Plasma metabolites of male blunt trauma patients without venous thromboembolism (positive-mode LC-MS)

Blood plasma was drawn within 24 hours of hospital admission from men with severe blunt trauma and haemorrhagic shock who needed early blood transfusion. These patients did not go on to develop venous thromboembolism, meaning deep vein thrombosis or pulmonary embolism. Small molecules were measured by reversed-phase liquid chromatography and mass spectrometry in positive ion mode.

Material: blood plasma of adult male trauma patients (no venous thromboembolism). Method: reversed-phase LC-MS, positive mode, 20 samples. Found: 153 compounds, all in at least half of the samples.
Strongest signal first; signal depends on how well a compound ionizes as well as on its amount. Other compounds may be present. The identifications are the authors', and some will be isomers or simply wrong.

- Valine or 5-Aminopentanoic acid or Norvaline
- Proline
- Creatinine
- Phenylalanine
- Leucine
- Carnitine
- Hexose
- Tryptophan
- Creatine
- Isoleucine
- Betaine
- Glutamine
- Uric acid
- Choline
- Methylhistidine
- gamma-Butyrobetaine
- LPC 16:0
- Stachydrine
- Histidine
- Acetylcarnitine
- Pyroglutamic acid
- Glycerophosphocholine
- GABA
- Arginine
- Pipecolic acid
- Methionine
- Threonine or Homoserine
- Hexitol
- Alanine or Sarcosine
- Methionine sulfoxide
- 6-Deoxyhexose
- N-Methyl-D-aspartic acid
- Hypoxanthine
- LPC 18:0
- Citrulline
- Kynurenine
- CAR 3:0
- Trigonelline
- 5-Hydroxymethylfurfural
- LPC 18:2
- Lidocaine
- Iohexol
- N-Acetylputrescine
- Hippuric acid
- Allantoin
- Taurine
- CAR 4:0
- 5-Aminolevulinic acid
- CAR 5:0
- Phenethylamine
- Butyrylcarnitine
- Propionylcarnitine
- Lysine
- CAR 8:0
- Glucosamine or Mannosamine
- 1-Aminocyclopropanecarboxylic acid
- N-Acetylserine
- N-Formylkynurenine
- Glycerol
- N-alpha-Acetyllysine
- Nicotinamide
- N-Acetylglycine
- CAR 10:0
- Aspartic acid
- Asparagine
- LPC 16:1
- Pantothenic acid
- LPE 18:0
- Citric acid
- 2-Aminoadipic acid or N-Methylglutamic acid
- 5-Hydroxyindoleacetic acid
- N1-Methyl-4-pyridone-5-carboxamide
- N-Acetylalanine
- Serine
- Acetaminophen
- LPE 20:4
- Spermidine
- Hexose disaccharide
- N1-Methylnicotinamide
- Serotonin
- Ornithine
- 5-Hydroxy-N-formylkynurenine
- trans-Cinnamic acid
- 3-Aminoisobutyric acid
- Gluconic acid or Gulonolactone
- N-Acetylhexosamine
- Dihydrouracil
- Urocanic acid
- Imidazoleacetic acid
- 5-Methylcytosine
- 4-Guanidinobutanoic acid
- Sphingosine
- CAR 5:0;OH
- LL-2,6-Diaminopimelic acid
- Methyl indole-3-acetate
- Spermine
- Ribose
- LPE 18:1
- Quinolinic acid
- Kynurenic acid
- Anthranilic acid
- 3-Ureidopropionic acid
- LPE 22:6
- LPC 20:4
- 3,4-Dimethylbenzoic acid
- 5-Hydroxytryptophan
- Hydroxyhippuric acid
- 4-Hydroxyphenylglycine
- Succinic acid
- Tetrahydrothiophene 1-oxide
- Sulcatol
- N1-Methyl-2-pyridone-5-carboxamide
- Phosphocholine
- Cysteic acid
- Uracil
- Glycochenodeoxycholic acid
- Uridine
- Lactic acid
- Dihydroxyacetone phosphate
- Glucosamine 6-phosphate
- D-Malic acid
- Glycocholic acid
- Palmitoleic acid
- 6-Quinolinecarboxylic acid
- N-Acetylaspartic acid
- Monomethyl glutarate
- Adenine
- N-Acetylleucine
- Diphenylamine
- N-Acetylarginine
- Glycoursodeoxycholic acid
- Galactosamine
- Thymine
- 2-Phenylglycine
- 5-Hydroxylysine
- 2-Aminophenol
- Quinic acid
- Gallic acid
- 3-Hydroxy-3-methylglutaric acid
- N-Acetylglutamic acid
- 3-(2-Hydroxyphenyl)propanoic acid
- 3-(3-Hydroxyphenyl)propionic acid
- 3-Methoxytyramine
- Pyridoxal
- Taurodeoxycholic acid
- Glycodeoxycholic acid
- Glutaric acid
- Indole-3-acetic acid
- 3-Hydroxyanthranilic acid
- Citramalic acid
- Syringic acid
- 1-Methyladenosine
- Pyridoxine

Amino acids (valine, proline, phenylalanine, leucine), creatinine, carnitine and creatine give the strongest signals, as expected for plasma. Several compounds come from clinical care rather than metabolism, including lidocaine, the CT contrast agent iohexol and acetaminophen. Some metabolites are reported as unresolved isomer groups, such as valine, 5-aminopentanoic acid or norvaline.